Dihydropteridine reductase (Qdpr) in Cricetulus griseus [G3HR10]

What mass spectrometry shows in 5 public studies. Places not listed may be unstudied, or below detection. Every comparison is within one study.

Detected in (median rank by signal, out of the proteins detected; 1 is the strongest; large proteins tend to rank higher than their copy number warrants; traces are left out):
CHO cells: #360 of 1100 (1 study)
CHO-K1 cells: #940 of 3700 (4 studies, 470 to 1600)
CHO-K1GS cells: #2000 of 4700 (1 study)

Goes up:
non-antibody-producing CHO-K1GS cells grown in shake-flask culture; stationary phase (168 h) vs exponential growth phase (96 h): 1.5x (n=4)